**CD248 CD248 molecule, Bos taurus**

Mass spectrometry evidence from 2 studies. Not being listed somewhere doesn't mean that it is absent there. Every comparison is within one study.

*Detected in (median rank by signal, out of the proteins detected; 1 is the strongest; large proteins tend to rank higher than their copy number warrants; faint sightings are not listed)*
  myoblasts: #3000 of 4800 (1 study)

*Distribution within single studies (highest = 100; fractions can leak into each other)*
  endometrium decellularized extracellular matrix 100, oviduct decellularized extracellular matrix 21, ovarian medulla decellularized extracellular matrix 20

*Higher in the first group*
  conventional differentiation medium vs undifferentiated myoblasts in myoblast medium [primary bovine myoblast lines derived from skeletal muscle and expanded in culture]: 1.7x (n=2)

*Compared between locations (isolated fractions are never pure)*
  endometrium vs oviduct [Bos taurus decellularized extracellular matrix]: 4.8x higher (n=10)